# Oryza sativa prx86 (Peroxidase)

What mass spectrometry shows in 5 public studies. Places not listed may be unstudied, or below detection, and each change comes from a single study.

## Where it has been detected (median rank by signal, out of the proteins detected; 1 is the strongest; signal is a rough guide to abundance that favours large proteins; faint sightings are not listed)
seedling — #360 of 4200 (1 study)
shoot (Oryza sativa with Rhizoctonia solani) — #1300 of 4300 (1 study)
leaf — #2900 of 8200 (2 studies, 850 to 4900)
shoot — #2500 of 4300 (1 study)

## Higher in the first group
leaves of greenhouse-grown Oryza sativa cv. Nipponbare plants | Schizotetranychus oryzae infestation vs control | 8.9-fold (n=3)